**MPDZ, Multiple PDZ domain protein, Homo sapiens (entries 1 to 197 of 394)**

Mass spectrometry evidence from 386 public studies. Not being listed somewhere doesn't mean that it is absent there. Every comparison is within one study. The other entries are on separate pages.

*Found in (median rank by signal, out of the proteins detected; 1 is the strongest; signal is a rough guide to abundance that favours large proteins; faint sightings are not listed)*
- iPSC-derived retinal pigment epithelium	rank 450 of 7600 (1 study)
- cancer cell lines	rank 740 of 7300 (1 study)
- HFFF2 cells	rank 800 of 6700 (1 study)
- D283 Med cells	rank 970 of 9600 (1 study)
- parietal cortex	rank 690 of 3700 (1 study)
- ARPE-19 cells	rank 1000 of 8300 (1 study)
- retinal pigment epithelium	rank 1000 of 7100 (1 study)
- TIG-3 cells	rank 1100 of 6700 (1 study)
- HFFF2 cells (Homo sapiens with Human betaherpesvirus 5)	rank 1200 of 6800 (1 study)
- tonsil	rank 740 of 2200 (1 study)
- embryoid bodies	rank 1400 of 7200 (1 study)
- GSC456 glioblastoma stem cells	rank 1500 of 7000 (1 study)
- MEL202 R625G-DEG cells	rank 1600 of 7900 (1 study)
- iPSC-derived astrocytes (Homo sapiens with JC polyomavirus)	rank 1600 of 7600 (1 study)
- MRC-5 cells (Homo sapiens with Simian adenovirus Y25 with Severe acute respiratory syndrome coronavirus 2)	rank 1400 of 5900 (1 study)
- mesangial cells	rank 1600 of 6800 (1 study)
- dermal microvascular endothelial cells	rank 1600 of 6700 (2 studies, 1500 to 1600)
- 1BR3-hTERT cells	rank 1600 of 7400 (1 study)
- skeletal muscle fibers	rank 1000 of 2800 (2 studies, 180 to 1900)
- prefrontal cortex	rank 1900 of 8500 (1 study)
- bone marrow mesenchymal stem cells	rank 1700 of 7100 (1 study)
- fibroblasts	rank 1800 of 7300 (3 studies, 1700 to 3200)
- SaOS-2 cells	rank 1800 of 7000 (1 study)
- giant cell tumor of bone cells	rank 1800 of 7000 (1 study)
- osteoblasts	rank 1800 of 7100 (1 study)
- LM2 cells	rank 1900 of 7400 (1 study)
- fibroblasts (Homo sapiens with Human betaherpesvirus 5)	rank 1900 of 6900 (1 study)
- embryonic stem cells	rank 2000 of 8000 (4 studies, 1300 to 3700)
- renal proximal tubular epithelial cells	rank 2000 of 7500 (1 study)
- seminal vesicle	rank 1000 of 1800 (1 study)
- renal proximal tubular epithelial cells (Homo sapiens with BK polyomavirus)	rank 2100 of 7500 (1 study)
- white matter	rank 2000 of 6900 (1 study)
- iPSC-derived neural cells	rank 2200 of 8300 (1 study)
- kidney tubular epithelial cells	rank 2300 of 9200 (1 study)
- K029A cells	rank 2000 of 6600 (1 study)
- MRC-5 cells	rank 1700 of 4700 (2 studies, 1400 to 2100)
- UPMM2 cells	rank 1400 of 3000 (1 study)
- foreskin fibroblasts	rank 2200 of 7200 (1 study)
- liver spheroids	rank 2000 of 5900 (1 study)
- SNU-423 cells	rank 2100 of 6600 (1 study)
- neural stem cells	rank 2400 of 8400 (2 studies, 2000 to 2900)
- A549 cells (Homo sapiens with Simian adenovirus Y25 with Severe acute respiratory syndrome coronavirus 2)	rank 2100 of 6400 (1 study)
- hepatocytes	rank 1700 of 4100 (7 studies, 1600 to 2400)
- MFM223 and MDA-MB-231 cells	rank 2200 of 6900 (1 study)
- hepatocyte-like cells	rank 1500 of 3300 (1 study)
- mesenchymal stem cells	rank 2300 of 6900 (2 studies, 1500 to 3000)
- SK-MEL-28 cells	rank 2900 of 11000 (1 study)
- 143B cells	rank 1900 of 4500 (1 study)
- cholangiocytes	rank 2500 of 7500 (1 study)
- differentiated neurons	rank 1700 of 3200 (1 study)
- differentiated neural progenitor cells	rank 2300 of 5900 (1 study)
- hippocampus	rank 1900 of 4100 (2 studies, 1100 to 2700)
- HFFF-TERT fibroblasts (Homo sapiens with Human betaherpesvirus 5)	rank 2500 of 7000 (2 studies, 2300 to 2700)
- bone marrow mesenchymal stromal cells	rank 2300 of 5800 (1 study)
- A549-hACE2 cells	rank 2500 of 6700 (1 study)
- 1321N1 cells	rank 3200 of 11000 (1 study)
- A549-hACE2 cells (Homo sapiens with Severe acute respiratory syndrome coronavirus 2)	rank 2500 of 6700 (1 study)
- RCC4 cells	rank 2400 of 6300 (1 study)
- prostate	rank 2100 of 4700 (2 studies, 230 to 3900)
- skin fibroblasts	rank 2100 of 4900 (4 studies, 1800 to 4000)
- iPSC-derived neuronal cells	rank 2700 of 7600 (1 study)
- A549-ACE2 cells (Homo sapiens with Severe acute respiratory syndrome coronavirus 2)	rank 2400 of 6300 (1 study)
- kidney organoids	rank 2000 of 4200 (1 study)
- A549-ACE2 cells	rank 2500 of 6300 (1 study)
- liver	rank 2200 of 4900 (14 studies, middle half 1700 to 2600)
- liver sinusoidal endothelial cells	rank 2600 of 6800 (1 study)
- Huh7 cells (Homo sapiens with MERS coronavirus)	rank 2700 of 6900 (1 study)
- BT-549 cells	rank 2700 of 7000 (3 studies, 2600 to 4400)
- urothelial cells (Homo sapiens with BK polyomavirus)	rank 2800 of 7500 (1 study)
- A-498 cells	rank 2800 of 7400 (1 study)
- HMC3 cells	rank 2900 of 8100 (2 studies, 2700 to 3100)
- UPMM3 cells	rank 1900 of 3200 (1 study)
- LGG275 astrocytoma cells	rank 2400 of 5300 (1 study)
- urothelial cells	rank 2900 of 7500 (1 study)
- hepatocyte spheroids	rank 1900 of 3400 (2 studies, 1600 to 2300)
- HT-1080 cells	rank 3100 of 8500 (2 studies, 2800 to 3400)
- astrocytes (Homo sapiens with Severe acute respiratory syndrome coronavirus 2)	rank 2500 of 5600 (1 study)
- iPSC-derived cardiac cells	rank 2800 of 6800 (1 study)
- hCMEC/D3 cells	rank 2500 of 5500 (2 studies, 900 to 4100)
- astrocytes (Homo sapiens with Human immunodeficiency virus 1 with Severe acute respiratory syndrome coronavirus 2)	rank 2500 of 5600 (1 study)
- induced pluripotent stem cells	rank 3000 of 7700 (12 studies, middle half 2400 to 3700)
- primary hepatocytes	rank 2500 of 5400 (2 studies, 2300 to 2600)
- HLE-B3 cells	rank 2300 of 4600 (1 study)
- SW1990 cells	rank 2800 of 7000 (1 study)
- Flp-In T-REx 293 cells	rank 3100 of 8300 (1 study)
- astrocytes	rank 2600 of 5600 (1 study)
- kidney tubulointerstitium	rank 2800 of 6800 (1 study)
- valve interstitial cells	rank 3000 of 7600 (1 study)
- proximal tubular epithelial cells	rank 2800 of 6400 (1 study)
- hTERT RPE-1 cells	rank 3100 of 7800 (2 studies, 1700 to 4400)
- neural progenitor cells	rank 3000 of 7300 (3 studies, 1300 to 3400)
- glioblastoma tumor	rank 2000 of 3100 (1 study)
- Ishikawa cells	rank 2900 of 6800 (1 study)
- induced neurons	rank 3100 of 7800 (2 studies, 2800 to 3400)
- kidney tubules	rank 2500 of 5000 (1 study)
- cerebral organoids	rank 2900 of 6800 (5 studies, 1600 to 3200)
- dentate gyrus	rank 2500 of 4900 (1 study)
- brain organoids (Homo sapiens with Oropouche virus)	rank 2600 of 5200 (1 study)
- hESC-derived organoids	rank 3000 of 7200 (1 study)
- A549 cells (Homo sapiens with Influenza A virus)	rank 3300 of 8600 (3 studies, 2500 to 4300)
- osteosarcoma cells	rank 3000 of 7100 (1 study)
- pericytes (Homo sapiens with Human immunodeficiency virus 1 with Severe acute respiratory syndrome coronavirus 2)	rank 2900 of 6500 (1 study)
- BJ-5ta cells	rank 2900 of 6400 (1 study)
- iPSC-derived myoblasts	rank 2800 of 5700 (1 study)
- pericytes (Homo sapiens with Severe acute respiratory syndrome coronavirus 2)	rank 2900 of 6500 (1 study)
- luminal progenitor cells	rank 2800 of 5800 (1 study)
- lentoid bodies	rank 3400 of 8700 (1 study)
- Hs 578T cells	rank 2700 of 5600 (2 studies, 1900 to 3600)
- BT-20 cells	rank 3300 of 8100 (1 study)
- synovial fibroblasts	rank 2900 of 6000 (1 study)
- A375 cells	rank 2900 of 6200 (7 studies, 900 to 4200)
- Hep3B2.1-7 cells	rank 3000 of 6600 (1 study)
- pericytes	rank 3000 of 6500 (1 study)
- fibroblasts (Homo sapiens with Murine respirovirus)	rank 3200 of 7300 (1 study)
- A549 cells (Homo sapiens with Influenza B virus)	rank 2800 of 5300 (1 study)
- iPSC-derived cardiomyocytes	rank 3100 of 6500 (3 studies, 2600 to 3700)
- MCF7 cells	rank 3100 of 6600 (8 studies, middle half 1400 to 4500)
- Huh7 cells (Homo sapiens with SARS coronavirus)	rank 3100 of 6500 (1 study)
- neuroepithelial stem cells	rank 2200 of 3200 (1 study)
- U-87 MG cells	rank 3400 of 7900 (2 studies, 2900 to 3900)
- HFFF-TERT fibroblasts (Homo sapiens with human cytomegalovirus)	rank 3300 of 7300 (1 study)
- KURAMOCHI cells	rank 2800 of 5100 (1 study)
- brain	rank 2800 of 5100 (3 studies, 710 to 3800)
- myotubes	rank 2700 of 4800 (1 study)
- lymphoma cell lines	rank 3700 of 9100 (1 study)
- HFF-1 cells (Homo sapiens with Human betaherpesvirus 5)	rank 2800 of 5100 (1 study)
- bladder cancer cell lines	rank 2700 of 4900 (1 study)
- GAMG cells	rank 3300 of 7000 (2 studies, 2500 to 4100)
- MAST109 cells	rank 3700 of 8700 (1 study)
- cultured adipocytes	rank 3100 of 6000 (1 study)
- hepatic stellate cells	rank 3200 of 6400 (1 study)
- Mast97 cells	rank 3700 of 8700 (1 study)
- glioma stem cells	rank 3700 of 8500 (2 studies, 3100 to 4300)
- fibroblasts (Homo sapiens with human cytomegalovirus)	rank 3200 of 6600 (1 study)
- cortical organoids	rank 2800 of 4900 (3 studies, 2200 to 4000)
- Flp-In 293 cells	rank 3500 of 7700 (1 study)
- stem cell-derived cardiomyocyte aggregates	rank 2500 of 4000 (1 study)
- dermal lymphatic endothelial cells	rank 2800 of 4600 (1 study)
- trophoblast stem cells	rank 2900 of 5200 (2 studies, 1800 to 4100)
- induced hepatocytes	rank 3100 of 5900 (1 study)
- A673 cells	rank 3100 of 5900 (2 studies, 3100 to 3200)
- glioblastoma cells	rank 3500 of 7200 (3 studies, 1700 to 4200)
- SH-SY5Y cells	rank 3800 of 8600 (8 studies, middle half 3400 to 4400)
- stem cell-derived cerebral organoids	rank 3100 of 5600 (1 study)
- medulloblastoma tumor	rank 3800 of 8300 (1 study)
- Huh7 cells	rank 3900 of 8700 (4 studies, 2600 to 4200)
- granulosa cells	rank 2900 of 4600 (1 study)
- DAOY cells	rank 3500 of 7000 (1 study)
- SUM159PT cells	rank 3300 of 6000 (4 studies, 3000 to 4300)
- A549 cells	rank 3600 of 7300 (18 studies, middle half 2600 to 4100)
- synovial membrane	rank 3500 of 7000 (1 study)
- BT-474 cells	rank 2900 of 4800 (1 study)
- NB1 cells	rank 3900 of 8300 (2 studies, 2700 to 5100)
- dermal fibroblasts	rank 3300 of 5800 (4 studies, 2500 to 3800)
- pancreatic stellate cells	rank 2800 of 4200 (1 study)
- HEK293 cells	rank 3700 of 7300 (16 studies, middle half 3000 to 4300)
- KCNR cells	rank 4000 of 8700 (1 study)
- HAP1 cells	rank 3600 of 7100 (8 studies, middle half 2700 to 4500)
- prostate cancer cells	rank 3300 of 5800 (2 studies, 1000 to 5600)
- SCC13 cells	rank 2900 of 4400 (1 study)
- MDA-MB-468 cells	rank 4500 of 11000 (1 study)
- N/TERT-1 keratinocytes	rank 3600 of 6900 (1 study)
- MDA-MB-231 cells	rank 3600 of 6600 (11 studies, middle half 2500 to 4400)
- LS180 cells	rank 4600 of 11000 (1 study)
- metastatic pancreatic ductal adenocarcinoma tumor	rank 3700 of 7000 (1 study)
- H1299 cells	rank 3800 of 7500 (2 studies, 3200 to 4400)
- OVCAR-8 cells	rank 3600 of 6600 (1 study)
- cancer-associated fibroblasts	rank 3500 of 6400 (1 study)
- cerebral cortex	rank 3300 of 5600 (3 studies, 2100 to 3400)
- iPSC-derived astrocytes	rank 3700 of 6800 (4 studies, 1300 to 4900)
- placenta barrier model	rank 3700 of 7000 (1 study)
- HCT116 cells	rank 4400 of 9900 (2 studies, 4300 to 4600)
- melanoma cells	rank 3900 of 7400 (1 study)
- LX-2 cells	rank 3800 of 7300 (2 studies, 3600 to 4100)
- medulloblastoma	rank 3900 of 7700 (2 studies, 3700 to 4100)
- MD55A3 cells	rank 3900 of 7700 (1 study)
- kidney	rank 3600 of 6400 (1 study)
- cultured cancer cells	rank 4100 of 8300 (1 study)
- sperm	rank 3700 of 6800 (2 studies, 1700 to 5800)
- right atrium	rank 3300 of 5200 (1 study)
- ES-2 cells	rank 3200 of 4800 (1 study)
- SK-N-BE(2) cells	rank 3600 of 6000 (1 study)
- HFF-1 cells	rank 3900 of 7200 (2 studies, 2700 to 5100)
- iPSC-derived endothelial cells	rank 3800 of 6700 (1 study)
- T24 cells	rank 4100 of 7700 (2 studies, 3400 to 4700)
- HEK293T cells	rank 3900 of 7200 (15 studies, middle half 3600 to 4500)
- U251 cells	rank 3700 of 6500 (2 studies, 3300 to 4200)
- HepG2 cells	rank 4100 of 7800 (9 studies, middle half 3400 to 4700)
- A2780 cells	rank 4000 of 7300 (3 studies, 2800 to 5100)
- anterior lens capsule	rank 3400 of 5500 (1 study)
- umbilical vein endothelial cells	rank 3700 of 6200 (2 studies, 3400 to 3900)
- T47D cells	rank 3600 of 5800 (2 studies, 2600 to 4500)
- SK-MEL-2 cells	rank 3800 of 6600 (1 study)
- Ewing sarcoma cells	rank 4000 of 7300 (1 study)
- OVCAR-3 cells	rank 4400 of 8700 (2 studies, 4000 to 4800)
- LPS141 cells	rank 4300 of 8200 (1 study)
- OECM-1 cells	rank 3900 of 6700 (1 study)